== Drosophila melanogaster Tg protein-glutamine gamma-glutamyltransferase [Q9VLU2] ==

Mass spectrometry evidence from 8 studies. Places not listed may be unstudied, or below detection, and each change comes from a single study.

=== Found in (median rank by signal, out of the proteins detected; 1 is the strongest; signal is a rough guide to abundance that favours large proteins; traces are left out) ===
• female reproductive tract; #540 of 1700 (1 study)
• head; #1100 of 5100 (2 studies, 970 to 1200)
• whole body; #1100 of 4300 (2 studies, 1100 to 1200)
• larva; #2500 of 5100 (2 studies, 1800 to 3100)
• prepupa; #3000 of 6900 (1 study)

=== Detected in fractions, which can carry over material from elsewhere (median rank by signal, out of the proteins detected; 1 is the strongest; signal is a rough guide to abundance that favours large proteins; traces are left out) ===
• S2 cells, lipid droplets; #190 of 4100 (1 study)

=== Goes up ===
• salm knockdown vs wild type — indirect flight muscles of adult Drosophila melanogaster — 4.7x (n=2)
• POLγ exonuclease-deficient mtDNA mutator vs tamas wild-type control — whole third instar Drosophila melanogaster larvae — 1.7x (n=4)

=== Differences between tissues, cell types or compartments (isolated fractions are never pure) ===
• jump muscle vs flight muscle — Drosophila melanogaster — 1.5x higher (n=2)